Proteins co-immunoprecipitating with GTPγS-activated Gαo from mouse brain lysate versus control IgG

Gαo, the main inhibitory G protein α subunit of the brain, has no widely accepted direct effector, and activated Gαo might signal only by releasing Gβγ. Whole adult mouse brain lysates were treated with the non-hydrolysable GTP analogue GTPγS, which locks Gαo in its active state and frees it from Gβγ. Gαo complexes were immunoprecipitated with a crosslinked anti-Gαo antibody and compared with precipitates from a non-targeting control IgG.

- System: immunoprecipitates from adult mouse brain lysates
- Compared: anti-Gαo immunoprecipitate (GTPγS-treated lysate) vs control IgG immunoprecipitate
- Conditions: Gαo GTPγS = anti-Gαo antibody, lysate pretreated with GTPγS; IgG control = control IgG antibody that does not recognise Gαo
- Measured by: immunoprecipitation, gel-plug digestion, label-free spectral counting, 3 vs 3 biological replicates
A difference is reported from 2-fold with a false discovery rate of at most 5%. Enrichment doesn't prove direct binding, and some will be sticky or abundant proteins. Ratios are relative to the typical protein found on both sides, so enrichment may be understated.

Of 3118 proteins compared, 10 were enriched.

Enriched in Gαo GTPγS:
gene	fold	replicates agreeing
Gprin1	16-fold	3/3
Gnao1	9.3-fold	3/3
Xpo1	7.4-fold	3/3

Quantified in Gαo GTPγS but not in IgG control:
gene	replicates detected
Gprin3	3/3
Rasa3	3/3
Ric8a	3/3
Tnfaip8	3/3
Sarm1	3/3
Rasa2	3/3
Rgs17	3/3

Alongside Gαo, the GTPase-activating proteins Rasa2 and Rasa3 are detected only with the Gαo antibody, as is Gprin3, while Gprin1 is strongly enriched; both Gprin proteins are known to bind active Gαo. Gβ subunits are not among the enriched proteins, consistent with dissociation of the heterotrimer on activation.